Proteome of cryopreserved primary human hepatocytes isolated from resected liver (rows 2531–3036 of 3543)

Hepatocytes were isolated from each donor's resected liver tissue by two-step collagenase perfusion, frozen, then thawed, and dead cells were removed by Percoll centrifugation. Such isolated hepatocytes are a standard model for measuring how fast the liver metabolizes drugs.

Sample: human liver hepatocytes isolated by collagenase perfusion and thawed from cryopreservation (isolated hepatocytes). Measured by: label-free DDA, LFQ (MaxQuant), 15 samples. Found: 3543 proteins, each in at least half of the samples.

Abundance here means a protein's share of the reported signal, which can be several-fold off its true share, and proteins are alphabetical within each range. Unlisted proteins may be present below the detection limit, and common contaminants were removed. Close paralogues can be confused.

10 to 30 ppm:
AAMDC – Mth938 domain-containing protein
ABCD4 – Lysosomal cobalamin transporter ABCD4
ADD1 – Alpha-adducin
ALG13 – UDP-N-acetylglucosamine transferase subunit ALG13
AP1S1 – AP-1 complex subunit sigma-1A
AQP9 – Aquaporin-9
ARMCX3 – Armadillo repeat-containing X-linked protein 3
ASPSCR1 – Tether containing UBX domain for GLUT4
ATP13A1 – Endoplasmic reticulum transmembrane helix translocase
CA5A – Carbonic anhydrase 5A, mitochondrial
CCDC124 – Coiled-coil domain-containing protein 124
CCDC51 – Mitochondrial potassium channel
CD99 – CD99 antigen
CDH2 – Cadherin-2
CHMP6 – Charged multivesicular body protein 6
CNPY3 – Protein canopy homolog 3
COA4 – Cytochrome c oxidase assembly factor 4 homolog, mitochondrial
CSK – Tyrosine-protein kinase CSK
CSNK2A2 – Casein kinase II subunit alpha'
CTPS2 – CTP synthase 2
CUTC – Copper homeostasis protein cutC homolog
DDX23 – Probable ATP-dependent RNA helicase DDX23
DDX42 – ATP-dependent RNA helicase DDX42
DENND10/DENND10P1 – DENN domain-containing protein 10
DRG2 – Developmentally-regulated GTP-binding protein 2
DTYMK – Thymidylate kinase
EPB41L5 – Band 4.1-like protein 5
F2 – Prothrombin
F9 – Coagulation factor IX
FAM3C – Protein FAM3C
FHIT – Bis(5'-adenosyl)-triphosphatase
FOXRED1 – FAD-dependent oxidoreductase domain-containing protein 1
FUNDC2 – FUN14 domain-containing protein 2
GFER – FAD-linked sulfhydryl oxidase ALR
GIPC2 – PDZ domain-containing protein GIPC2
HDGFL2 – Hepatoma-derived growth factor-related protein 2
HMGN1 – Non-histone chromosomal protein HMG-14
HSCB – Iron-sulfur cluster co-chaperone protein HscB
IFIT1 – Antiviral innate immune response effector IFIT1
IREB2 – Iron-responsive element-binding protein 2
ITCH – E3 ubiquitin-protein ligase Itchy homolog
LAMTOR3 – Ragulator complex protein LAMTOR3
LDAH – Lipid droplet-associated hydrolase
LSM4 – U6 snRNA-associated Sm-like protein LSm4
LSM7 – U6 snRNA-associated Sm-like protein LSm7
MAP2K2 – Dual specificity mitogen-activated protein kinase kinase 2
MIOS – GATOR2 complex protein MIOS
MOCOS – Molybdenum cofactor sulfurase
MOCS2 – Molybdopterin synthase catalytic subunit
MRPL1 – Large ribosomal subunit protein uL1m
MRPL17 – Large ribosomal subunit protein bL17m
MRPS22 – Small ribosomal subunit protein mS22
MRPS25 – Small ribosomal subunit protein mS25
MT-CO1 – Cytochrome c oxidase subunit 1
MTSS1 – Protein MTSS 1
NCBP1 – Nuclear cap-binding protein subunit 1
NDUFA11 – NADH dehydrogenase [ubiquinone] 1 alpha subcomplex subunit 11
NDUFAF2 – NADH dehydrogenase [ubiquinone] 1 alpha subcomplex assembly factor 2
NDUFAF3 – NADH dehydrogenase [ubiquinone] 1 alpha subcomplex assembly factor 3
NEK9 – Serine/threonine-protein kinase Nek9
NMNAT1 – Nicotinamide/nicotinic acid mononucleotide adenylyltransferase 1
NOL3 – Nucleolar protein 3
NOLC1 – Nucleolar and coiled-body phosphoprotein 1
NTPCR – Cancer-related nucleoside-triphosphatase
NUDT12 – NAD-capped RNA hydrolase NUDT12
NUDT19 – Acyl-coenzyme A diphosphatase NUDT19
NUP98 – Nuclear pore complex protein Nup98-Nup96
OGA – Protein O-GlcNAcase
PALS2 – Protein PALS2
PFDN5 – Prefoldin subunit 5
PIN4 – Peptidyl-prolyl cis-trans isomerase NIMA-interacting 4
PLEKHA7 – Pleckstrin homology domain-containing family A member 7
POLR2H – DNA-directed RNA polymerases I, II, and III subunit RPABC3
PPIL3 – Peptidyl-prolyl cis-trans isomerase-like 3
PPM1F – Protein phosphatase 1F
PPME1 – Protein phosphatase methylesterase 1
PRPF31 – U4/U6 small nuclear ribonucleoprotein Prp31
PSIP1 – PC4 and SFRS1-interacting protein
PUDP – Pseudouridine-5'-phosphatase
RAB17 – Ras-related protein Rab-17
RAB3GAP1 – Rab3 GTPase-activating protein catalytic subunit
RAD50 – DNA repair protein RAD50
RAP1GDS1 – Rap1 GTPase-GDP dissociation stimulator 1
RBBP4 – Histone-binding protein RBBP4
RDH5 – Retinol dehydrogenase 5
RTCA – RNA 3'-terminal phosphate cyclase
S100A10 – Protein S100-A10
SEH1L – Nucleoporin SEH1
SKIC2 – Superkiller complex protein 2
SKIC8 – Superkiller complex protein 8
SLC29A1 – Equilibrative nucleoside transporter 1
SNAP29 – Synaptosomal-associated protein 29
STX12 – Syntaxin-12
SUPT16H – FACT complex subunit SPT16
TAPBPL – Tapasin-related protein
TCERG1 – Transcription elongation regulator 1
TFB2M – Dimethyladenosine transferase 2, mitochondrial
TIMM9 – Mitochondrial import inner membrane translocase subunit Tim9
TJP3 – Tight junction protein ZO-3
TK2 – Thymidine kinase 2, mitochondrial
TMEM176B – Transmembrane protein 176B
TMEM208 – Transmembrane protein 208
TMEM245 – Transmembrane protein 245
TMX2 – Thioredoxin-related transmembrane protein 2
TMX4 – Thioredoxin-related transmembrane protein 4
TRADD – Tumor necrosis factor receptor type 1-associated DEATH domain protein
TRAPPC3 – Trafficking protein particle complex subunit 3
UBQLN2 – Ubiquilin-2
USP24 – Ubiquitin carboxyl-terminal hydrolase 24
VMP1 – Vacuole membrane protein 1
VPS52 – Vacuolar protein sorting-associated protein 52 homolog
WARS1 – Tryptophan--tRNA ligase, cytoplasmic
WBP2 – WW domain-binding protein 2
XRN2 – 5'-3' exoribonuclease 2
ZNF207 – BUB3-interacting and GLEBS motif-containing protein ZNF207

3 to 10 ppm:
AAAS – Aladin
AASDHPPT – L-aminoadipate-semialdehyde dehydrogenase-phosphopantetheinyl transferase
ABHD2 – Monoacylglycerol lipase ABHD2
ABLIM1 – Actin-binding LIM protein 1
ACP6 – Lysophosphatidic acid phosphatase type 6
ACTR10 – Actin-related protein 10
ADAM10 – Disintegrin and metalloproteinase domain-containing protein 10
ADPGK – ADP-dependent glucokinase
AGFG1 – Arf-GAP domain and FG repeat-containing protein 1
AGO1 – Protein argonaute-1
AGPAT1 – 1-acyl-sn-glycerol-3-phosphate acyltransferase alpha
AHSG – Alpha-2-HS-glycoprotein
AIP – AH receptor-interacting protein
ALG1 – Chitobiosyldiphosphodolichol beta-mannosyltransferase
ALG11 – GDP-Man:Man(3)GlcNAc(2)-PP-Dol alpha-1,2-mannosyltransferase
ALG8 – Dolichyl pyrophosphate Glc1Man9GlcNAc2 alpha-1,3-glucosyltransferase
ALG9 – Alpha-1,2-mannosyltransferase ALG9
AMFR – E3 ubiquitin-protein ligase AMFR
ANO1 – Anoctamin-1
APPL1 – DCC-interacting protein 13-alpha
AQP11 – Aquaporin-11
ARFGAP3 – ADP-ribosylation factor GTPase-activating protein 3
ARGLU1 – Arginine and glutamate-rich protein 1
ARHGAP35 – Rho GTPase-activating protein 35
ATG7 – Ubiquitin-like modifier-activating enzyme ATG7
ATP2B1 – Plasma membrane calcium-transporting ATPase 1
ATP6V0A1 – V-type proton ATPase 116 kDa subunit a 1
ATP6V0D1 – V-type proton ATPase subunit d 1
ATP6V1F – V-type proton ATPase subunit F
ATP6V1H – V-type proton ATPase subunit H
ATXN10 – Ataxin-10
ATXN2L – Ataxin-2-like protein
BABAM1 – BRISC and BRCA1-A complex member 1
BCHE – Cholinesterase
BPNT2 – Golgi-resident adenosine 3',5'-bisphosphate 3'-phosphatase
BZW2 – eIF5-mimic protein 1
C1RL – Complement C1r subcomponent-like protein
C6 – Complement component C6
C8A – Complement component C8 alpha chain
CA14 – Carbonic anhydrase 14
CARD19 – Caspase recruitment domain-containing protein 19
CC2D1A – Coiled-coil and C2 domain-containing protein 1A
CCDC25 – Coiled-coil domain-containing protein 25
CCDC40 – Coiled-coil domain-containing protein 40
CD47 – Leukocyte surface antigen CD47
CDK5 – Cyclin-dependent kinase 5
CDKN2AIP – CDKN2A-interacting protein
CDNF – Cerebral dopamine neurotrophic factor
CELF1 – CUGBP Elav-like family member 1
CEPT1 – Choline/ethanolaminephosphotransferase 1
CHMP1B – Charged multivesicular body protein 1b
CHTOP – Chromatin target of PRMT1 protein
CLCC1 – Chloride channel CLIC-like protein 1
CLNS1A – Methylosome subunit pICln
CLPTM1L – Lipid scramblase CLPTM1L
CLRN3 – Clarin-3
COMMD10 – COMM domain-containing protein 10
COMMD2 – COMM domain-containing protein 2
COMMD3 – COMM domain-containing protein 3
COMMD4 – COMM domain-containing protein 4
COPS8 – COP9 signalosome complex subunit 8
CRADD – Death domain-containing protein CRADD
CRIP2 – Cysteine-rich protein 2
CSNK1A1 – Casein kinase I isoform alpha
CSTF1 – Cleavage stimulation factor subunit 1
CTNNA2 – Catenin alpha-2
CTPS1 – CTP synthase 1
CTSG – Cathepsin G
CTSL – Procathepsin L
CYB561D2 – Transmembrane reductase CYB561D2
CYP39A1 – 24-hydroxycholesterol 7-alpha-hydroxylase
CYP3A7 – Cytochrome P450 3A7
CYRIB – CYFIP-related Rac1 interactor B
DAG1 – Dystroglycan 1
DAP – Death-associated protein 1
DAP3 – Small ribosomal subunit protein mS29
DCTN3 – Dynactin subunit 3
DCTN4 – Dynactin subunit 4
DDO – D-aspartate oxidase
DDX18 – ATP-dependent RNA helicase DDX18
DDX21 – Nucleolar RNA helicase 2
DEPTOR – DEP domain-containing mTOR-interacting protein
DFFA – DNA fragmentation factor subunit alpha
DHFR – Dihydrofolate reductase
DHODH – Dihydroorotate dehydrogenase (quinone), mitochondrial
DHRS11 – Dehydrogenase/reductase SDR family member 11
DHX29 – ATP-dependent RNA helicase DHX29
DMAC1 – Distal membrane-arm assembly complex protein 1
DNAJC5 – DnaJ homolog subfamily C member 5
DPM3 – Dolichol-phosphate mannosyltransferase subunit 3
DYNC1LI1 – Cytoplasmic dynein 1 light intermediate chain 1
DYNC1LI2 – Cytoplasmic dynein 1 light intermediate chain 2
E9PSI1 – Transmembrane 9 superfamily member
EDC4 – Enhancer of mRNA-decapping protein 4
EFL1 – Elongation factor-like GTPase 1
EGLN1 – Egl nine homolog 1
EIF2B3 – Translation initiation factor eIF2B subunit gamma
ELP1 – Elongator complex protein 1
ELP3 – Elongator complex protein 3
EML3 – Echinoderm microtubule-associated protein-like 3
ENDOG – Endonuclease G, mitochondrial
ENPEP – Glutamyl aminopeptidase
EPM2A – Laforin
EPPK1 – Epiplakin
ERAP2 – Endoplasmic reticulum aminopeptidase 2
ERGIC3 – Endoplasmic reticulum-Golgi intermediate compartment protein 3
ERMP1 – Endoplasmic reticulum metallopeptidase 1
ETFRF1 – Electron transfer flavoprotein regulatory factor 1
ETNPPL – Ethanolamine-phosphate phospho-lyase
FAM185A – Protein FAM185A
FAM210A – Protein FAM210A
FAM98B – Protein FAM98B
FAM98C – Protein FAM98C
FARP2 – FERM, ARHGEF and pleckstrin domain-containing protein 2
FARS2 – Phenylalanine--tRNA ligase, mitochondrial
FAS – Tumor necrosis factor receptor superfamily member 6
FBXL8 – F-box/LRR-repeat protein 8
FBXO22 – F-box only protein 22
FBXO6 – F-box only protein 6
FHL1 – Four and a half LIM domains protein 1
FIP1L1 – Pre-mRNA 3'-end-processing factor FIP1
FNTA – Protein farnesyltransferase/geranylgeranyltransferase type-1 subunit alpha
FTO – Alpha-ketoglutarate-dependent dioxygenase FTO
G6PC1 – Glucose-6-phosphatase catalytic subunit 1
GABARAPL1/GABARAP – Gamma-aminobutyric acid receptor-associated protein-like 1
GLTPD2 – Glycolipid transfer protein domain-containing protein 2
GNAO1 – Guanine nucleotide-binding protein G(o) subunit alpha
GNAQ – Guanine nucleotide-binding protein G(q) subunit alpha
GNL1 – Guanine nucleotide-binding protein-like 1
GOLGA5 – Golgin subfamily A member 5
GOLM2 – Protein GOLM2
GOLPH3 – Golgi phosphoprotein 3
GOSR2 – Golgi SNAP receptor complex member 2
GRB14 – Growth factor receptor-bound protein 14
GSTA3 – Glutathione S-transferase
GYG1 – Glycogenin-1
H1-5 – Histone H1.5
HCCS – Holocytochrome c-type synthase
HCFC1 – Host cell factor 1
HDAC1 – Histone deacetylase 1
HINT3 – Adenosine 5'-monophosphoramidase HINT3
HIP1R – Huntingtin-interacting protein 1-related protein
HMBS – Porphobilinogen deaminase
HMGA1 – High mobility group protein HMG-I/HMG-Y
HMOX1 – Heme oxygenase 1
HPN – Serine protease hepsin
HS1BP3 – HCLS1-binding protein 3
HSPA4L – Heat shock 70 kDa protein 4L
HSPBP1 – Hsp70-binding protein 1
HSPG2 – Basement membrane-specific heparan sulfate proteoglycan core protein
ICAM1 – Intercellular adhesion molecule 1
IFI35 – Interferon-induced 35 kDa protein
IFIT3 – Interferon-induced protein with tetratricopeptide repeats 3
IFT27 – Intraflagellar transport protein 27 homolog
IGHG2 – Immunoglobulin heavy constant gamma 2
IGSF8 – Immunoglobulin superfamily member 8
INSR – Insulin receptor
ITGA5 – Integrin alpha-5
KANK2 – KN motif and ankyrin repeat domain-containing protein 2
KBTBD11 – Kelch repeat and BTB domain-containing protein 11
KCTD21 – BTB/POZ domain-containing protein KCTD21
KIF1C – Kinesin-like protein KIF1C
KPNA4 – Importin subunit alpha-3
L3HYPDH – Trans-3-hydroxy-L-proline dehydratase
LAMC1 – Laminin subunit gamma-1
LAMTOR5 – Ragulator complex protein LAMTOR5
LARP7 – La-related protein 7
LCP1 – Plastin-2
LEMD2 – LEM domain-containing protein 2
LGMN – Legumain
LIMA1 – LIM domain and actin-binding protein 1
LIPA – Lysosomal acid lipase/cholesteryl ester hydrolase
LMAN2L – VIP36-like protein
LMF1 – Lipase maturation factor 1
LRRFIP2 – Leucine-rich repeat flightless-interacting protein 2
LRSAM1 – E3 ubiquitin-protein ligase LRSAM1
LSM12 – Protein LSM12
LSM14A – Protein LSM14 homolog A
LSM5 – U6 snRNA-associated Sm-like protein LSm5
LTF – Lactotransferrin
LY75/CD302 – Lymphocyte antigen 75
LYZ – Lysozyme C
MAP2K3 – Dual specificity mitogen-activated protein kinase kinase 3
MBNL1 – Muscleblind-like protein 1
METTL26 – Methyltransferase-like 26
MFN1 – Mitofusin-1
MGAT2 – Alpha-1,6-mannosyl-glycoprotein 2-beta-N-acetylglucosaminyltransferase
MIEN1 – Migration and invasion enhancer 1
MOCS3 – Adenylyltransferase and sulfurtransferase MOCS3
MRPL15 – Large ribosomal subunit protein uL15m
MRPL37 – Large ribosomal subunit protein mL37
MRPL47 – Large ribosomal subunit protein uL29m
MRPL49 – Large ribosomal subunit protein mL49
MRPL50 – Large ribosomal subunit protein mL50
MRPS26 – Small ribosomal subunit protein mS26
MRPS31 – Small ribosomal subunit protein mS31
MRPS5 – Small ribosomal subunit protein uS5m
MRPS6 – Small ribosomal subunit protein bS6m
MSH2 – DNA mismatch repair protein Msh2
MST1 – Hepatocyte growth factor-like protein
MT-ND2 – NADH-ubiquinone oxidoreductase chain 2
MTRES1 – Mitochondrial transcription rescue factor 1
NAA10 – N-alpha-acetyltransferase 10
NAP1L1 – Nucleosome assembly protein 1-like 1
NAT10 – RNA cytidine acetyltransferase
NAT2 – Arylamine N-acetyltransferase 2
NCSTN – Nicastrin
NDUFAF4 – NADH dehydrogenase [ubiquinone] 1 alpha subcomplex assembly factor 4
NDUFAF7 – Protein arginine methyltransferase NDUFAF7, mitochondrial
NDUFC1 – NADH dehydrogenase [ubiquinone] 1 subunit C1, mitochondrial
NECAP2 – Adaptin ear-binding coat-associated protein 2
NECTIN2 – Nectin-2
NEDD4 – E3 ubiquitin-protein ligase NEDD4
NEU1 – Sialidase-1
NFIA – Nuclear factor 1 A-type
NFU1 – NFU1 iron-sulfur cluster scaffold homolog, mitochondrial
NHLRC3 – NHL repeat-containing protein 3
NHP2 – H/ACA ribonucleoprotein complex subunit 2
NOP2 – 28S rRNA (cytosine(4447)-C(5))-methyltransferase
NRDC – Nardilysin
NT5C2 – Cytosolic purine 5'-nucleotidase
NT5E – 5'-nucleotidase
NUDCD2 – NudC domain-containing protein 2
NUDT8 – Mitochondrial coenzyme A diphosphatase NUDT8
NUMB – Protein numb homolog
NUP160 – Nuclear pore complex protein Nup160
NUP62 – Nuclear pore glycoprotein p62
NUP85 – Nuclear pore complex protein Nup85
NUP88 – Nuclear pore complex protein Nup88
OAS3 – 2'-5'-oligoadenylate synthase 3
OCLN – Occludin
OTULIN – Ubiquitin thioesterase otulin
OXLD1 – Oxidoreductase-like domain-containing protein 1
OXR1 – Oxidation resistance protein 1
PAFAH1B3 – Platelet-activating factor acetylhydrolase IB subunit alpha1
PAN2 – PAN2-PAN3 deadenylation complex catalytic subunit PAN2
PANK4 – 4'-phosphopantetheine phosphatase
PARL – Presenilin-associated rhomboid-like protein, mitochondrial
PARS2 – Probable proline--tRNA ligase, mitochondrial
PCBD2 – Pterin-4-alpha-carbinolamine dehydratase 2
PCNP – PEST proteolytic signal-containing nuclear protein
PCYT1A – Choline-phosphate cytidylyltransferase A
PDK2 – [Pyruvate dehydrogenase (acetyl-transferring)] kinase isozyme 2, mitochondrial
PDSS2 – All trans-polyprenyl-diphosphate synthase PDSS2
PELO – Protein pelota homolog
PELP1 – Proline-, glutamic acid- and leucine-rich protein 1
PFN2 – Profilin-2
PGP – Glycerol-3-phosphate phosphatase
PGPEP1 – Pyroglutamyl-peptidase 1
PHF5A – PHD finger-like domain-containing protein 5A
PHLDB2 – Pleckstrin homology-like domain family B member 2
PIK3R1 – Phosphatidylinositol 3-kinase regulatory subunit alpha
PIP4K2C – Phosphatidylinositol 5-phosphate 4-kinase type-2 gamma
PKP4 – Plakophilin-4
PLIN5 – Perilipin-5
PLOD3 – Multifunctional procollagen lysine hydroxylase and glycosyltransferase LH3
PLRG1 – Pleiotropic regulator 1
PLSCR4 – Phospholipid scramblase 4
PLXNB1 – Plexin-B1
PNPLA8 – Calcium-independent phospholipase A2-gamma
POLDIP3 – Polymerase delta-interacting protein 3
PPM1B – Protein phosphatase 1B
PPP2R1B – Serine/threonine-protein phosphatase 2A 65 kDa regulatory subunit A beta isoform
PPP2R5A – Serine/threonine-protein phosphatase 2A 56 kDa regulatory subunit alpha isoform
PPP3CA – Protein phosphatase 3 catalytic subunit alpha
PRCP – Lysosomal Pro-X carboxypeptidase
PRG4 – Proteoglycan 4
PRPF40A – Pre-mRNA-processing factor 40 homolog A
PRPF6 – Pre-mRNA-processing factor 6
PSME3 – Proteasome activator complex subunit 3
PSME4 – Proteasome activator complex subunit 4
PTPN23 – Tyrosine-protein phosphatase non-receptor type 23
PTPN6 – Tyrosine-protein phosphatase non-receptor type 6
PUS1 – Pseudouridylate synthase 1 homolog
QPCTL – Glutaminyl-peptide cyclotransferase-like protein
RAB33B – Ras-related protein Rab-33B
RAB35 – Ras-related protein Rab-35
RAB9A – Ras-related protein Rab-9A
RABEP1 – Rab GTPase-binding effector protein 1
RANBP3 – Ran-binding protein 3
RBM25 – RNA-binding protein 25
RBM42 – RNA-binding protein 42
RDH13 – Retinol dehydrogenase 13
RECQL – ATP-dependent DNA helicase Q1
REXO2 – Oligoribonuclease, mitochondrial
RHEB – GTP-binding protein Rheb
RHOB – Rho-related GTP-binding protein RhoB
RIC8A – Chaperone Ric-8A
RIPK1 – Receptor-interacting serine/threonine-protein kinase 1
RNASE2 – Non-secretory ribonuclease
RNPS1 – RNA-binding protein with serine-rich domain 1
ROCK1 – Rho-associated protein kinase 1
ROCK2 – Rho-associated protein kinase 2
RPA3 – Replication protein A 14 kDa subunit
RPS6KA3 – Ribosomal protein S6 kinase alpha-3
RRAGC/RRAGD – Ras-related GTP-binding protein C
RRP12 – RRP12-like protein
RTKN – Rhotekin
RTN4IP1 – NAD(P)H oxidoreductase RTN4IP1, mitochondrial
S100A16 – Protein S100-A16
SCPEP1 – Retinoid-inducible serine carboxypeptidase
SCRN3 – Secernin-3
SERPINF2 – Alpha-2-antiplasmin
SF3A2 – Splicing factor 3A subunit 2
SF3B4 – Splicing factor 3B subunit 4
SF3B5 – Splicing factor 3B subunit 5
SFXN4 – Sideroflexin-4
SH2D4A – SH2 domain-containing protein 4A
SH3BGRL2 – SH3 domain-binding glutamic acid-rich-like protein 2
SIL1 – Nucleotide exchange factor SIL1
SKIC3 – Superkiller complex protein 3
SLC19A3 – Thiamine transporter 2
SLC27A4 – Long-chain fatty acid transport protein 4
SLC30A7 – Zinc transporter 7
SLC33A1 – Acetyl-coenzyme A transporter 1
SLC35A4 – SLC35A4 upstream open reading frame protein
SLC4A1 – Band 3 anion transport protein
SMIM12 – Small integral membrane protein 12
SMIM20 – Small integral membrane protein 20
SMU1 – WD40 repeat-containing protein SMU1
SNAPIN – SNARE-associated protein Snapin
SNRPB2 – U2 small nuclear ribonucleoprotein B''
SNX12 – Sorting nexin-12
SNX17 – Sorting nexin-17
SNX4 – Sorting nexin-4
SNX6 – Sorting nexin-6
SOWAHC – Ankyrin repeat domain-containing protein SOWAHC
SP100 – Nuclear autoantigen Sp-100
SQSTM1 – Sequestosome-1
SRM – Spermidine synthase
SRP19 – Signal recognition particle 19 kDa protein
SRRM1 – Serine/arginine repetitive matrix protein 1
SRSF4 – Serine/arginine-rich splicing factor 4
STAT6 – Signal transducer and activator of transcription 6
STUB1 – E3 ubiquitin-protein ligase CHIP
STX4 – Syntaxin-4
STX5 – Syntaxin-5
STX8 – Syntaxin-8
SUMO1 – Small ubiquitin-related modifier 1
SUPT5H – Transcription elongation factor SPT5
SUPV3L1 – ATP-dependent RNA helicase SUPV3L1, mitochondrial
SYNPO – Synaptopodin
TAP1 – Antigen peptide transporter 1
TAPBP – Tapasin
TATDN1 – Deoxyribonuclease TATDN1
TBC1D8B – TBC1 domain family member 8B
TCAF1 – TRPM8 channel-associated factor 1
TCEA3 – Transcription elongation factor A protein 3
TDO2 – Tryptophan 2,3-dioxygenase
TEX264 – Testis-expressed protein 264
THAP4 – Peroxynitrite isomerase THAP4
THUMPD1 – THUMP domain-containing protein 1
TIAL1/TIA1 – Nucleolysin TIAR
TIMM10 – Mitochondrial import inner membrane translocase subunit Tim10
TIMM17B – Mitochondrial import inner membrane translocase subunit Tim17-B
TIPRL – TIP41-like protein
TM9SF4 – Transmembrane 9 superfamily member 4
TMEM167A – Protein kish-A
TMEM177 – Transmembrane protein 177
TMEM222 – Transmembrane protein 222
TMEM43 – Transmembrane protein 43
TMEM82 – Transmembrane protein 82
TNS2 – Tensin-2
TOM1L1 – TOM1-like protein 1
TOR1B – Torsin-1B
TRIOBP – TRIO and F-actin-binding protein
TRIP6 – Thyroid receptor-interacting protein 6
TRIQK – Triple QxxK/R motif-containing protein
TSG101 – Tumor susceptibility gene 101 protein
TSPAN8 – Tetraspanin-8
TSPAN9 – Tetraspanin-9
TUBA1C – Tubulin alpha-1C chain
UBE2G2 – Ubiquitin-conjugating enzyme E2 G2
UBE2R2 – Ubiquitin-conjugating enzyme E2 R2
UBE3A – Ubiquitin-protein ligase E3A
UBL5 – Ubiquitin-like protein 5
UBTF – Nucleolar transcription factor 1
UGT2A1 – UDP-glucuronosyltransferase 2A1
UQCR11 – Cytochrome b-c1 complex subunit 10
VBP1 – Prefoldin subunit 3
VPS26C – Vacuolar protein sorting-associated protein 26C
VPS45 – Vacuolar protein sorting-associated protein 45
WASHC4 – WASH complex subunit 4
WASL – Actin nucleation-promoting factor WASL
WDR13 – WD repeat-containing protein 13
WDR81 – WD repeat-containing protein 81
XPNPEP2 – Xaa-Pro aminopeptidase 2
YES1/FYN/SRC – Tyrosine-protein kinase Yes
YIPF5 – Protein YIPF5
YKT6 – Synaptobrevin homolog YKT6
ZNF326 – DBIRD complex subunit ZNF326